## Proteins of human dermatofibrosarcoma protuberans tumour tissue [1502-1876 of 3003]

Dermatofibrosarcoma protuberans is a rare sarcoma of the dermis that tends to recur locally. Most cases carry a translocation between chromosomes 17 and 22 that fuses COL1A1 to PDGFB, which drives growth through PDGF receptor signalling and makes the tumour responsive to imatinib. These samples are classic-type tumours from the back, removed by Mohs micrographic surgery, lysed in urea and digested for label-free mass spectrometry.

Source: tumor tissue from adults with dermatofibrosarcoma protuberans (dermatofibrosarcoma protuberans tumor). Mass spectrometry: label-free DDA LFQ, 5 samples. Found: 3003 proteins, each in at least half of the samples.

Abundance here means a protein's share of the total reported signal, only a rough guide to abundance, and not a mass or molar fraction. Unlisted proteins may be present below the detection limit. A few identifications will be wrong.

| symbol | description | amount (ppm) | detected in |
| --- | --- | --- | --- |
| RBM4 | RNA-binding protein 4 | 44 | 5/5 |
| NCBP1 | Nuclear cap-binding protein subunit 1 | 44 | 5/5 |
| SQOR | Sulfide:quinone oxidoreductase, mitochondrial | 44 | 5/5 |
| HSPA2 | Heat shock-related 70 kDa protein 2 | 44 | 5/5 |
| ASPH | Aspartyl/asparaginyl beta-hydroxylase | 44 | 5/5 |
| TBX15 | T-box transcription factor TBX15 | 44 | 5/5 |
| DDX19B | ATP-dependent RNA helicase DDX19B | 44 | 4/5 |
| ECI1 | Enoyl-CoA delta isomerase 1, mitochondrial | 44 | 5/5 |
| BTF3L4 | Transcription factor BTF3 homolog 4 | 44 | 5/5 |
| BAG3 | BAG family molecular chaperone regulator 3 | 44 | 5/5 |
| SARNP | SAP domain-containing ribonucleoprotein | 44 | 3/5 |
| BAG6 | Large proline-rich protein BAG6 | 44 | 5/5 |
| NDUFV1 | NADH dehydrogenase [ubiquinone] flavoprotein 1, mitochondrial | 44 | 5/5 |
| SYPL1 | Synaptophysin-like protein 1 | 44 | 5/5 |
| MTOR | Serine/threonine-protein kinase mTOR | 44 | 5/5 |
| UFSP2 | Ufm1-specific protease 2 | 43 | 5/5 |
| STX7 | Syntaxin-7 | 43 | 5/5 |
| SRRM2 | Serine/arginine repetitive matrix protein 2 | 43 | 5/5 |
| ACP1 | Low molecular weight phosphotyrosine protein phosphatase | 43 | 4/5 |
| UBLCP1 | Ubiquitin-like domain-containing CTD phosphatase 1 | 43 | 5/5 |
| GLB1 | Beta-galactosidase | 43 | 5/5 |
| GSPT1 | Eukaryotic peptide chain release factor GTP-binding subunit ERF3A | 43 | 5/5 |
| GCLC | Glutamate--cysteine ligase catalytic subunit | 43 | 5/5 |
| TMA16 | Translation machinery-associated protein 16 | 43 | 4/5 |
| BCLAF1 | Bcl-2-associated transcription factor 1 | 43 | 5/5 |
| PPM1B | Protein phosphatase 1B | 43 | 5/5 |
| PRMT5 | Protein arginine N-methyltransferase 5 | 43 | 5/5 |
| PALLD | Palladin | 43 | 4/5 |
| XPO7 | Exportin-7 | 43 | 5/5 |
| ALDH18A1 | Delta-1-pyrroline-5-carboxylate synthase | 43 | 5/5 |
| SPTBN2 | Spectrin beta chain, non-erythrocytic 2 | 43 | 4/5 |
| GLA | Alpha-galactosidase A | 43 | 5/5 |
| GAS7 | Growth arrest-specific protein 7 | 43 | 3/5 |
| IGHV3-7/IGHV3-48/IGHV3-11/… | Immunoglobulin heavy variable 3-7 | 43 | 4/5 |
| LLGL1 | Lethal(2) giant larvae protein homolog 1 | 43 | 5/5 |
| SLC25A13 | Electrogenic aspartate/glutamate antiporter SLC25A13, mitochondrial | 43 | 5/5 |
| EDC4 | Enhancer of mRNA-decapping protein 4 | 42 | 5/5 |
| CACYBP | Calcyclin-binding protein | 42 | 5/5 |
| UBXN4 | UBX domain-containing protein 4 | 42 | 5/5 |
| SMAP | Small acidic protein | 42 | 5/5 |
| RAPH1 | Ras-associated and pleckstrin homology domains-containing protein 1 | 42 | 5/5 |
| PTPN23 | Tyrosine-protein phosphatase non-receptor type 23 | 42 | 5/5 |
| IFIT3 | Interferon-induced protein with tetratricopeptide repeats 3 | 42 | 5/5 |
| VPS26B | Vacuolar protein sorting-associated protein 26B | 42 | 5/5 |
| NSUN2 | RNA cytosine C(5)-methyltransferase NSUN2 | 42 | 5/5 |
| PRXL2A | Peroxiredoxin-like 2A | 42 | 5/5 |
| CLIP2 | CAP-Gly domain-containing linker protein 2 | 42 | 5/5 |
| DCXR | L-xylulose reductase | 42 | 5/5 |
| FUBP3 | Far upstream element-binding protein 3 | 42 | 5/5 |
| AP1G1 | AP-1 complex subunit gamma-1 | 42 | 5/5 |
| LAMP1 | Lysosome-associated membrane glycoprotein 1 | 42 | 5/5 |
| DYNLRB1/DYNLRB2 | Dynein light chain roadblock-type 1 | 42 | 5/5 |
| MYO18A | Unconventional myosin-XVIIIa | 42 | 5/5 |
| UBXN6 | UBX domain-containing protein 6 | 42 | 5/5 |
| CD2AP | CD2-associated protein | 42 | 5/5 |
| TPPP3 | Tubulin polymerization-promoting protein family member 3 | 42 | 3/5 |
| BCAS2 | Pre-mRNA-splicing factor SPF27 | 42 | 5/5 |
| AFG3L2 | Mitochondrial inner membrane m-AAA protease component AFG3L2 | 42 | 5/5 |
| ATP5F1C | ATP synthase F(1) complex subunit gamma, mitochondrial | 41 | 5/5 |
| QSOX1 | Sulfhydryl oxidase 1 | 41 | 5/5 |
| EML4 | Echinoderm microtubule-associated protein-like 4 | 41 | 5/5 |
| GALM | Galactose mutarotase | 41 | 5/5 |
| UBE2V2/UBE2V1 | Ubiquitin-conjugating enzyme E2 variant 2 | 41 | 5/5 |
| MMP2 | 72 kDa type IV collagenase | 41 | 5/5 |
| BARGIN | Bargin | 41 | 5/5 |
| CHERP | Calcium homeostasis endoplasmic reticulum protein | 41 | 5/5 |
| TST | Thiosulfate sulfurtransferase | 41 | 5/5 |
| ASAH1 | Acid ceramidase | 41 | 5/5 |
| GUK1 | Guanylate kinase | 41 | 5/5 |
| TM9SF3 | Transmembrane 9 superfamily member 3 | 41 | 5/5 |
| DYNLL1 | Dynein light chain 1, cytoplasmic | 41 | 3/5 |
| ANTXR2 | Anthrax toxin receptor 2 | 41 | 5/5 |
| RNASET2 | Ribonuclease T2 | 41 | 5/5 |
| ARFIP1 | Arfaptin-1 | 41 | 5/5 |
| UNC45A | Protein unc-45 homolog A | 41 | 5/5 |
| ITPA | Inosine triphosphate pyrophosphatase | 41 | 3/5 |
| STX12 | Syntaxin-12 | 41 | 4/5 |
| VTA1 | Vacuolar protein sorting-associated protein VTA1 homolog | 41 | 5/5 |
| EDF1 | Endothelial differentiation-related factor 1 | 41 | 4/5 |
| PLXDC1 | Plexin domain-containing protein 1 | 41 | 5/5 |
| MAGOH/MAGOHB | Protein mago nashi homolog | 41 | 5/5 |
| NUDT5 | ADP-sugar pyrophosphatase | 41 | 5/5 |
| PSMD10 | 26S proteasome non-ATPase regulatory subunit 10 | 40 | 5/5 |
| PPP6R3 | Serine/threonine-protein phosphatase 6 regulatory subunit 3 | 40 | 5/5 |
| MSRA | Mitochondrial peptide methionine sulfoxide reductase | 40 | 4/5 |
| TMX1 | Thioredoxin-related transmembrane protein 1 | 40 | 4/5 |
| DYNLT3 | Dynein light chain Tctex-type 3 | 40 | 5/5 |
| CUL3 | Cullin-3 | 40 | 5/5 |
| SEC11A | Signal peptidase complex catalytic subunit SEC11A | 40 | 5/5 |
| ATP5PF | ATP synthase peripheral stalk subunit F6, mitochondrial | 40 | 5/5 |
| PPA2 | Inorganic pyrophosphatase 2, mitochondrial | 40 | 5/5 |
| EIF3G | Eukaryotic translation initiation factor 3 subunit G | 40 | 5/5 |
| CYBC1 | Cytochrome b-245 chaperone 1 | 40 | 4/5 |
| COPG2 | Coatomer subunit gamma-2 | 40 | 5/5 |
| SMAD2 | Mothers against decapentaplegic homolog 2 | 40 | 5/5 |
| TSG101 | Tumor susceptibility gene 101 protein | 40 | 5/5 |
| NCSTN | Nicastrin | 40 | 5/5 |
| PI16 | Peptidase inhibitor 16 | 40 | 4/5 |
| ITPR3 | Inositol 1,4,5-trisphosphate-gated calcium channel ITPR3 | 40 | 5/5 |
| SERPINA7 | Thyroxine-binding globulin | 40 | 5/5 |
| DGLUCY | D-glutamate cyclase, mitochondrial | 40 | 5/5 |
| DSTN | Destrin | 40 | 5/5 |
| ACOX1 | Peroxisomal acyl-coenzyme A oxidase 1 | 40 | 5/5 |
| TBL1XR1/TBL1X | F-box-like/WD repeat-containing protein TBL1XR1 | 40 | 5/5 |
| RBBP7 | Histone-binding protein RBBP7 | 39 | 5/5 |
| SYNE2 | Nesprin-2 | 39 | 5/5 |
| CCDC22 | Coiled-coil domain-containing protein 22 | 39 | 5/5 |
| BTF3 | Transcription factor BTF3 | 39 | 5/5 |
| DCTN4 | Dynactin subunit 4 | 39 | 5/5 |
| BDH2 | Dehydrogenase/reductase SDR family member 6 | 39 | 5/5 |
| CARS1 | Cysteine--tRNA ligase, cytoplasmic | 39 | 5/5 |
| ERC1 | ELKS/Rab6-interacting/CAST family member 1 | 39 | 5/5 |
| FHL2 | Four and a half LIM domains protein 2 | 39 | 4/5 |
| RHOG | Rho-related GTP-binding protein RhoG | 39 | 5/5 |
| SNX17 | Sorting nexin-17 | 39 | 5/5 |
| DPP7 | Dipeptidyl peptidase 2 | 39 | 5/5 |
| DAB2 | Disabled homolog 2 | 39 | 5/5 |
| C11orf68 | UPF0696 protein C11orf68 | 39 | 4/5 |
| NIT1 | Deaminated glutathione amidase | 39 | 5/5 |
| RECK | Reversion-inducing cysteine-rich protein with Kazal motifs | 39 | 5/5 |
| NUP155 | Nuclear pore complex protein Nup155 | 39 | 5/5 |
| FAM169A | Soluble lamin-associated protein of 75 kDa | 39 | 5/5 |
| ANTXR1 | Anthrax toxin receptor 1 | 39 | 5/5 |
| NUP93 | Nuclear pore complex protein Nup93 | 39 | 5/5 |
| HGS | Hepatocyte growth factor-regulated tyrosine kinase substrate | 39 | 5/5 |
| FUT8 | Alpha-(1,6)-fucosyltransferase | 39 | 5/5 |
| APOL2 | Apolipoprotein L2 | 39 | 5/5 |
| PSMD7 | 26S proteasome non-ATPase regulatory subunit 7 | 39 | 5/5 |
| FIP1L1 | Pre-mRNA 3'-end-processing factor FIP1 | 38 | 5/5 |
| DFFA | DNA fragmentation factor subunit alpha | 38 | 5/5 |
| SNX3 | Sorting nexin-3 | 38 | 5/5 |
| SKIC2 | Superkiller complex protein 2 | 38 | 5/5 |
| EPS15L1 | Epidermal growth factor receptor substrate 15-like 1 | 38 | 5/5 |
| SLK | STE20-like serine/threonine-protein kinase | 38 | 5/5 |
| PELP1 | Proline-, glutamic acid- and leucine-rich protein 1 | 38 | 5/5 |
| RPS23 | Small ribosomal subunit protein uS12 | 38 | 4/5 |
| SNX18 | Sorting nexin-18 | 38 | 5/5 |
| CPSF7 | Cleavage and polyadenylation specificity factor subunit 7 | 38 | 4/5 |
| ASL | Argininosuccinate lyase | 38 | 4/5 |
| SRGAP2/SRGAP2C | SLIT-ROBO Rho GTPase-activating protein 2 | 38 | 5/5 |
| ERAP2 | Endoplasmic reticulum aminopeptidase 2 | 38 | 5/5 |
| ROCK1 | Rho-associated protein kinase 1 | 38 | 4/5 |
| TBC1D9B | TBC1 domain family member 9B | 38 | 5/5 |
| APOB | Apolipoprotein B-100 | 38 | 4/5 |
| SRSF2 | Serine/arginine-rich splicing factor 2 | 38 | 5/5 |
| ADIRF | Adipogenesis regulatory factor | 38 | 4/5 |
| LNPK | Endoplasmic reticulum junction formation protein lunapark | 38 | 5/5 |
| DNAJA2 | DnaJ homolog subfamily A member 2 | 38 | 5/5 |
| PFAS | Phosphoribosylformylglycinamidine synthase | 38 | 5/5 |
| CD99 | CD99 antigen | 38 | 5/5 |
| PPP1R14B | Protein phosphatase 1 regulatory subunit 14B | 37 | 5/5 |
| YBX3/YBX2 | Y-box-binding protein 3 | 37 | 4/5 |
| BLMH | Bleomycin hydrolase | 37 | 5/5 |
| CHMP6 | Charged multivesicular body protein 6 | 37 | 5/5 |
| TP53BP1 | TP53-binding protein 1 | 37 | 4/5 |
| PPP3R1 | Calcineurin subunit B type 1 | 37 | 5/5 |
| OPA1 | Dynamin-like GTPase OPA1, mitochondrial | 37 | 5/5 |
| SEC61A1 | Protein transport protein Sec61 subunit alpha isoform 1 | 37 | 5/5 |
| EIF6 | Eukaryotic translation initiation factor 6 | 37 | 5/5 |
| PRPF31 | U4/U6 small nuclear ribonucleoprotein Prp31 | 37 | 5/5 |
| MAPK14 | Mitogen-activated protein kinase 14 | 37 | 5/5 |
| AGO1 | Protein argonaute-1 | 37 | 5/5 |
| UBA5 | Ubiquitin-like modifier-activating enzyme 5 | 37 | 5/5 |
| ALDOC | Fructose-bisphosphate aldolase C | 37 | 5/5 |
| KIF13A | Kinesin-like protein KIF13A | 37 | 5/5 |
| TNS3 | Tensin-3 | 37 | 5/5 |
| HOOK3 | Protein Hook homolog 3 | 37 | 5/5 |
| LYPLA2 | Acyl-protein thioesterase 2 | 37 | 4/5 |
| AGL | Glycogen debranching enzyme | 37 | 5/5 |
| SRP54 | Signal recognition particle subunit SRP54 | 36 | 5/5 |
| IRGQ | Immunity-related GTPase family Q protein | 36 | 5/5 |
| ATOX1 | Copper transport protein ATOX1 | 36 | 5/5 |
| YAP1 | Transcriptional coactivator YAP1 | 36 | 5/5 |
| IGFBP2 | Insulin-like growth factor-binding protein 2 | 36 | 5/5 |
| RAB34 | Ras-related protein Rab-34 | 36 | 4/5 |
| SMU1 | WD40 repeat-containing protein SMU1 | 36 | 5/5 |
| PGM3 | Phosphoacetylglucosamine mutase | 36 | 5/5 |
| FAM3C | Protein FAM3C | 36 | 5/5 |
| STOML2 | Stomatin-like protein 2, mitochondrial | 36 | 5/5 |
| MAT2B | Methionine adenosyltransferase 2 subunit beta | 36 | 5/5 |
| DCTD | Deoxycytidylate deaminase | 36 | 4/5 |
| ACY1 | Aminoacylase-1 | 36 | 5/5 |
| CLINT1 | Clathrin interactor 1 | 36 | 5/5 |
| MRE11 | Double-strand break repair protein MRE11 | 36 | 5/5 |
| ADPGK | ADP-dependent glucokinase | 36 | 5/5 |
| SERPINE2 | Glia-derived nexin | 36 | 5/5 |
| RBM12 | RNA-binding protein 12 | 36 | 4/5 |
| NHLRC2 | NHL repeat-containing protein 2 | 36 | 4/5 |
| AGO3 | Protein argonaute-3 | 36 | 5/5 |
| RAB3IL1 | Guanine nucleotide exchange factor for Rab-3A | 36 | 5/5 |
| ABCF1 | ATP-binding cassette sub-family F member 1 | 36 | 5/5 |
| GNAI3 | Guanine nucleotide-binding protein G(i) subunit alpha-3 | 36 | 5/5 |
| UNK | RING finger protein unkempt homolog | 36 | 5/5 |
| NAXD | ATP-dependent (S)-NAD(P)H-hydrate dehydratase | 36 | 5/5 |
| VPS35L | VPS35 endosomal protein-sorting factor-like | 36 | 5/5 |
| PIP4K2B | Phosphatidylinositol 5-phosphate 4-kinase type-2 beta | 36 | 5/5 |
| CTBP2 | C-terminal-binding protein 2 | 36 | 4/5 |
| LPAR1 | Lysophosphatidic acid receptor 1 | 36 | 5/5 |
| WASL | Actin nucleation-promoting factor WASL | 36 | 5/5 |
| HSPA12A | Heat shock 70 kDa protein 12A | 36 | 5/5 |
| ALAD | Delta-aminolevulinic acid dehydratase | 36 | 5/5 |
| ISOC2 | Isochorismatase domain-containing protein 2 | 35 | 5/5 |
| ARHGEF17 | Rho guanine nucleotide exchange factor 17 | 35 | 5/5 |
| NDUFA5 | NADH dehydrogenase [ubiquinone] 1 alpha subcomplex subunit 5 | 35 | 5/5 |
| UQCRFS1/UQCRFS1P1 | Cytochrome b-c1 complex subunit Rieske, mitochondrial | 35 | 5/5 |
| ETF1 | Eukaryotic peptide chain release factor subunit 1 | 35 | 5/5 |
| PDXP | Chronophin | 35 | 5/5 |
| PPP1R8 | Nuclear inhibitor of protein phosphatase 1 | 35 | 5/5 |
| PFDN4 | Prefoldin subunit 4 | 35 | 4/5 |
| NCK2 | Cytoplasmic protein NCK2 | 35 | 5/5 |
| TMT1A | Thiol S-methyltransferase TMT1A | 35 | 5/5 |
| STAU1 | Double-stranded RNA-binding protein Staufen homolog 1 | 35 | 5/5 |
| ATXN10 | Ataxin-10 | 35 | 5/5 |
| FLOT2 | Flotillin-2 | 35 | 5/5 |
| LNPEP | Leucyl-cystinyl aminopeptidase | 35 | 5/5 |
| HSD17B11 | Estradiol 17-beta-dehydrogenase 11 | 35 | 5/5 |
| PPP1R12A | Protein phosphatase 1 regulatory subunit 12A | 35 | 5/5 |
| NDUFA2 | NADH dehydrogenase [ubiquinone] 1 alpha subcomplex subunit 2 | 35 | 3/5 |
| CA1 | Carbonic anhydrase 1 | 35 | 4/5 |
| ATP5MF | ATP synthase F(0) complex subunit f, mitochondrial | 35 | 5/5 |
| ACBD3 | Golgi resident protein GCP60 | 35 | 5/5 |
| MPI | Mannose-6-phosphate isomerase | 35 | 5/5 |
| ATL1 | Atlastin-1 | 34 | 5/5 |
| SEPTIN8 | Septin-8 | 34 | 5/5 |
| ARL1 | ADP-ribosylation factor-like protein 1 | 34 | 5/5 |
| RMDN3 | Regulator of microtubule dynamics protein 3 | 34 | 5/5 |
| ELOB | Elongin-B | 34 | 3/5 |
| RNF40 | E3 ubiquitin-protein ligase BRE1B | 34 | 5/5 |
| COMMD9 | COMM domain-containing protein 9 | 34 | 5/5 |
| NAPG | Gamma-soluble NSF attachment protein | 34 | 5/5 |
| RELN | Reelin | 34 | 3/5 |
| GTPBP1 | GTP-binding protein 1 | 34 | 5/5 |
| MAP1S | Microtubule-associated protein 1S | 34 | 5/5 |
| PLAA | Phospholipase A-2-activating protein | 34 | 5/5 |
| RPL27A | Large ribosomal subunit protein uL15 | 34 | 5/5 |
| CUL5 | Cullin-5 | 34 | 5/5 |
| SYNE3 | Nesprin-3 | 34 | 5/5 |
| POLR2A | DNA-directed RNA polymerase II subunit RPB1 | 34 | 5/5 |
| DNPH1 | 5-hydroxymethyl-dUMP N-hydrolase | 34 | 4/5 |
| GPX7 | Glutathione peroxidase 7 | 34 | 5/5 |
| PPP4C | Serine/threonine-protein phosphatase 4 catalytic subunit | 34 | 5/5 |
| TBCB | Tubulin-folding cofactor B | 34 | 5/5 |
| DNAJC13 | DnaJ homolog subfamily C member 13 | 34 | 5/5 |
| KPNA6/KPNA5 | Importin subunit alpha-7 | 34 | 5/5 |
| WDFY1 | WD repeat and FYVE domain-containing protein 1 | 34 | 5/5 |
| GLRX5 | Glutaredoxin-related protein 5, mitochondrial | 34 | 5/5 |
| GFPT1 | Glutamine--fructose-6-phosphate aminotransferase [isomerizing] 1 | 33 | 5/5 |
| CDH13 | Cadherin-13 | 33 | 5/5 |
| PSMD4 | 26S proteasome non-ATPase regulatory subunit 4 | 33 | 4/5 |
| GSTT2B/GSTT2 | Glutathione S-transferase theta-2B | 33 | 4/5 |
| GIT2 | ARF GTPase-activating protein GIT2 | 33 | 5/5 |
| PITHD1 | PITH domain-containing protein 1 | 33 | 5/5 |
| NPC2 | NPC intracellular cholesterol transporter 2 | 33 | 4/5 |
| ITGA6 | Integrin alpha-6 | 33 | 5/5 |
| PITRM1 | Presequence protease, mitochondrial | 33 | 5/5 |
| CUL4B | Cullin-4B | 33 | 5/5 |
| MAPK3 | Mitogen-activated protein kinase 3 | 33 | 5/5 |
| PSMB8 | Proteasome subunit beta type-8 | 33 | 4/5 |
| METAP2 | Methionine aminopeptidase 2 | 33 | 4/5 |
| PFDN6 | Prefoldin subunit 6 | 33 | 5/5 |
| GPX3 | Glutathione peroxidase 3 | 33 | 3/5 |
| SORD | Sorbitol dehydrogenase | 33 | 5/5 |
| NFIA | Nuclear factor 1 A-type | 33 | 5/5 |
| LIMCH1 | LIM and calponin homology domains-containing protein 1 | 33 | 5/5 |
| AKT1 | RAC-alpha serine/threonine-protein kinase | 33 | 5/5 |
| YLPM1 | YLP motif-containing protein 1 | 33 | 4/5 |
| FN3KRP | Ketosamine-3-kinase | 33 | 4/5 |
| TMED4 | Transmembrane emp24 domain-containing protein 4 | 33 | 5/5 |
| ANKMY2 | Ankyrin repeat and MYND domain-containing protein 2 | 33 | 5/5 |
| ATP13A1 | Endoplasmic reticulum transmembrane helix translocase | 32 | 4/5 |
| RAB18 | Ras-related protein Rab-18 | 32 | 5/5 |
| FTO | Alpha-ketoglutarate-dependent dioxygenase FTO | 32 | 5/5 |
| GNA11 | Guanine nucleotide-binding protein subunit alpha-11 | 32 | 5/5 |
| UFD1 | Ubiquitin recognition factor in ER-associated degradation protein 1 | 32 | 5/5 |
| SNX12 | Sorting nexin-12 | 32 | 4/5 |
| MAGED2 | Melanoma-associated antigen D2 | 32 | 5/5 |
| PACSIN2 | Protein kinase C and casein kinase substrate in neurons protein 2 | 32 | 4/5 |
| NDUFV2 | NADH dehydrogenase [ubiquinone] flavoprotein 2, mitochondrial | 32 | 4/5 |
| RPL38 | Large ribosomal subunit protein eL38 | 32 | 5/5 |
| ADSS2 | Adenylosuccinate synthetase isozyme 2 | 32 | 5/5 |
| UBE2D2/UBE2D3 | Ubiquitin-conjugating enzyme E2 D2 | 32 | 4/5 |
| CSTF2 | Cleavage stimulation factor subunit 2 | 32 | 5/5 |
| EIF5B | Eukaryotic translation initiation factor 5B | 32 | 5/5 |
| BID | BH3-interacting domain death agonist | 32 | 5/5 |
| ARHGEF7 | Rho guanine nucleotide exchange factor 7 | 32 | 5/5 |
| MIA3 | Transport and Golgi organization protein 1 homolog | 32 | 5/5 |
| THBS4 | Thrombospondin-4 | 32 | 4/5 |
| UBE2K | Ubiquitin-conjugating enzyme E2 K | 32 | 4/5 |
| CISD2 | CDGSH iron-sulfur domain-containing protein 2 | 32 | 5/5 |
| DOCK6 | Dedicator of cytokinesis protein 6 | 31 | 5/5 |
| LANCL1 | Glutathione S-transferase LANCL1 | 31 | 5/5 |
| SUMF2 | Inactive C-alpha-formylglycine-generating enzyme 2 | 31 | 5/5 |
| NFKB1 | Nuclear factor NF-kappa-B p105 subunit | 31 | 5/5 |
| UBE4A | Ubiquitin conjugation factor E4 A | 31 | 5/5 |
| STRN | Striatin | 31 | 5/5 |
| STAM | Signal transducing adapter molecule 1 | 31 | 5/5 |
| FCGRT | IgG receptor FcRn large subunit p51 | 31 | 5/5 |
| XPO5 | Exportin-5 | 31 | 5/5 |
| NAXE | NAD(P)H-hydrate epimerase | 31 | 5/5 |
| PNPO | Pyridoxine-5'-phosphate oxidase | 31 | 5/5 |
| U2SURP | U2 snRNP-associated SURP motif-containing protein | 31 | 5/5 |
| SCRIB | Protein scribble homolog | 31 | 5/5 |
| NUP214 | Nuclear pore complex protein Nup214 | 31 | 5/5 |
| SCRN1 | Secernin-1 | 31 | 5/5 |
| ENTPD1 | Ectonucleoside triphosphate diphosphohydrolase 1 | 31 | 5/5 |
| NLN | Neurolysin, mitochondrial | 31 | 5/5 |
| KRT5 | Keratin, type II cytoskeletal 5 | 31 | 4/5 |
| SEC23IP | SEC23-interacting protein | 31 | 5/5 |
| PDLIM5 | PDZ and LIM domain protein 5 | 31 | 5/5 |
| RANBP2 | E3 SUMO-protein ligase RanBP2 | 31 | 5/5 |
| PTGES2 | Prostaglandin E synthase 2 | 31 | 5/5 |
| PPIL3 | Peptidyl-prolyl cis-trans isomerase-like 3 | 31 | 5/5 |
| CRTAP | Cartilage-associated protein | 31 | 5/5 |
| HSDL2 | Hydroxysteroid dehydrogenase-like protein 2 | 31 | 5/5 |
| TRAPPC3 | Trafficking protein particle complex subunit 3 | 31 | 5/5 |
| FAH | Fumarylacetoacetase | 30 | 5/5 |
| SEC24B | Protein transport protein Sec24B | 30 | 5/5 |
| NEK9 | Serine/threonine-protein kinase Nek9 | 30 | 5/5 |
| HPRT1 | Hypoxanthine-guanine phosphoribosyltransferase | 30 | 5/5 |
| NDRG3 | Protein NDRG3 | 30 | 4/5 |
| RILPL1 | RILP-like protein 1 | 30 | 5/5 |
| RIC8A | Chaperone Ric-8A | 30 | 5/5 |
| CCDC9 | Coiled-coil domain-containing protein 9 | 30 | 4/5 |
| COPS7A | COP9 signalosome complex subunit 7a | 30 | 5/5 |
| TCEA1 | Transcription elongation factor A protein 1 | 30 | 5/5 |
| PRRC2C | Protein PRRC2C | 30 | 4/5 |
| PRPSAP1 | Phosphoribosyl pyrophosphate synthase-associated protein 1 | 30 | 5/5 |
| STAT2 | Signal transducer and activator of transcription 2 | 30 | 5/5 |
| AKR1C1 | Aldo-keto reductase family 1 member C1 | 30 | 3/5 |
| SCAMP1 | Secretory carrier-associated membrane protein 1 | 30 | 3/5 |
| PSMD14 | 26S proteasome non-ATPase regulatory subunit 14 | 30 | 4/5 |
| EMC1 | ER membrane protein complex subunit 1 | 30 | 5/5 |
| MARS1 | Methionine--tRNA ligase, cytoplasmic | 30 | 5/5 |
| CHP1 | Calcineurin B homologous protein 1 | 30 | 5/5 |
| CYB5R1 | NADH-cytochrome b5 reductase 1 | 30 | 5/5 |
| LSM7 | U6 snRNA-associated Sm-like protein LSm7 | 30 | 5/5 |
| GRIA2 | Glutamate receptor 2 | 30 | 4/5 |
| TBCEL | Tubulin-specific chaperone cofactor E-like protein | 30 | 5/5 |
| PPP4R3A | Serine/threonine-protein phosphatase 4 regulatory subunit 3A | 30 | 4/5 |
| PREX1 | Phosphatidylinositol 3,4,5-trisphosphate-dependent Rac exchanger 1 protein | 30 | 5/5 |
| APOC1 | Apolipoprotein C-I | 30 | 3/5 |
| SP100 | Nuclear autoantigen Sp-100 | 30 | 5/5 |
| STAG1 | Cohesin subunit SA-1 | 30 | 5/5 |
| PPP1CB | Serine/threonine-protein phosphatase PP1-beta catalytic subunit | 30 | 5/5 |
| NDUFB10 | NADH dehydrogenase [ubiquinone] 1 beta subcomplex subunit 10 | 29 | 3/5 |
| STK3 | Serine/threonine-protein kinase 3 | 29 | 5/5 |
| MCAM | Cell surface glycoprotein MUC18 | 29 | 5/5 |
| ZBTB20 | Zinc finger and BTB domain-containing protein 20 | 29 | 5/5 |
| MTREX | Exosome RNA helicase MTR4 | 29 | 5/5 |
| TUBG1/TUBG2 | Tubulin gamma-1 chain | 29 | 5/5 |
| USP39 | Ubiquitin carboxyl-terminal hydrolase 39 | 29 | 5/5 |
| IVD | Isovaleryl-CoA dehydrogenase, mitochondrial | 29 | 5/5 |
| ITGB5 | Integrin beta-5 | 29 | 4/5 |
| IGFBP7 | Insulin-like growth factor-binding protein 7 | 29 | 4/5 |
| PBDC1 | Protein PBDC1 | 29 | 5/5 |
| C8A | Complement component C8 alpha chain | 29 | 5/5 |
| EIF2S2 | Eukaryotic translation initiation factor 2 subunit 2 | 29 | 5/5 |
| CORO1A | Coronin-1A | 29 | 5/5 |
| CAMK2D | Calcium/calmodulin-dependent protein kinase type II subunit delta | 29 | 5/5 |
| HNRNPLL | Heterogeneous nuclear ribonucleoprotein L-like | 29 | 5/5 |
| NUP205 | Nuclear pore complex protein Nup205 | 29 | 5/5 |
| DCHS1 | Protocadherin-16 | 29 | 5/5 |
| RDX | Radixin | 29 | 5/5 |
| SEC63 | Translocation protein SEC63 homolog | 29 | 5/5 |
| ARPC3 | Actin-related protein 2/3 complex subunit 3 | 29 | 5/5 |
| TIAL1 | Nucleolysin TIAR | 29 | 4/5 |
| PFDN2 | Prefoldin subunit 2 | 29 | 5/5 |
| PPME1 | Protein phosphatase methylesterase 1 | 29 | 5/5 |
| POFUT1 | GDP-fucose protein O-fucosyltransferase 1 | 29 | 5/5 |
| YES1 | Tyrosine-protein kinase Yes | 29 | 5/5 |
| LETM1 | Mitochondrial proton/calcium exchanger protein | 28 | 5/5 |
| NAPRT | Nicotinate phosphoribosyltransferase | 28 | 5/5 |
| S100A9 | Protein S100-A9 | 28 | 3/5 |
| NDUFS2 | NADH dehydrogenase [ubiquinone] iron-sulfur protein 2, mitochondrial | 28 | 5/5 |
| TGFB3 | Transforming growth factor beta-3 proprotein | 28 | 4/5 |